# CELE_T13C2.6 (EGF-like domain-containing protein) in Caenorhabditis elegans

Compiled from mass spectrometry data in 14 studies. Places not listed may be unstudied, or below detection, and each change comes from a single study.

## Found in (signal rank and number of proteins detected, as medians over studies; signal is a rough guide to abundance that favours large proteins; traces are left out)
- whole animal; rank 2300 of 6000 (1 study)
- larva; rank 1700 of 3300 (1 study)
- whole organism; rank 2000 of 4100 (2 studies, 1900 to 2100)
- whole body; rank 2300 of 5100 (2 studies, 2200 to 2300)
- gonad; rank 1600 of 2500 (1 study)
- young adult; rank 2500 of 5200 (2 studies, 1900 to 3200)
- dauer larva; rank 2000 of 3100 (1 study)

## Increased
- adult day 10 vs adult day 1, in single whole adult Caenorhabditis elegans worms: 1.9x (n=10)
- day 15 vs day 1 of adulthood, wild type, in whole adult C. elegans worms: 2.3x (n=4)

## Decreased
- UV-B (60 mJ/cm2, 6 h) vs mock treatment, in whole L1 larvae of Caenorhabditis elegans (wild type N2): 1.5x (n=5)
- UV-B (60 mJ/cm2, 6 h) vs mock treatment, in whole L1 larvae of Caenorhabditis elegans lin-52(n771) mutants: 1.6x (n=5)
- added Sip1 vs no added chaperone, in insoluble fraction of lysate from non-synchronized hsp-17 deletion Caenorhabditis elegans heated at 37 °C: 2.6x (n=4)

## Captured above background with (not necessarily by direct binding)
- TurboID::PRG-1 pull-down vs TurboID::PIE-1 3'UTR control, in TurboID proximity-labelling pull-downs from adult Caenorhabditis elegans: 4.8x (n=3)
- TurboID::NPP-14 pull-down vs TurboID::PIE-1 3'UTR control, in TurboID proximity-labelling pull-downs from adult Caenorhabditis elegans: 12x (n=3)

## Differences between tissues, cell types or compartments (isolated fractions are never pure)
- gonad vs intestine, tissue pooled from five worms, in Caenorhabditis elegans: 2.6x higher (n=4)